UDP glucuronosyltransferase 2 family, polypeptide B38 (Ugt2b38) in Mus musculus [Q91WH2]

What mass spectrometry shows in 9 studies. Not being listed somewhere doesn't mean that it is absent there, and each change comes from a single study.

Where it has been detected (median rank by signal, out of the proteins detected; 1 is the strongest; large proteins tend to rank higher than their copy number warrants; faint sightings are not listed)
- kidney tubules	#1000 of 6100 (2 studies, 910 to 1100)
- B cells	#1400 of 3400 (1 study)
- hepatocytes	#1800 of 4200 (2 studies, 64 to 3600)
- kidney	#2600 of 7300 (4 studies, 750 to 3800)

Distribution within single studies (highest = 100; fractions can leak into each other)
- liver 100, kidney 16, brain 10

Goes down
- kidney of adult mice | unilateral ureteral obstruction vs sham operation | 1.6× (n=5)

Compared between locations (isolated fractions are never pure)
- Mus musculus | kidney vs brain | 1.5× higher (n=2)
- Mus musculus | liver vs brain | 9.8× higher (n=2)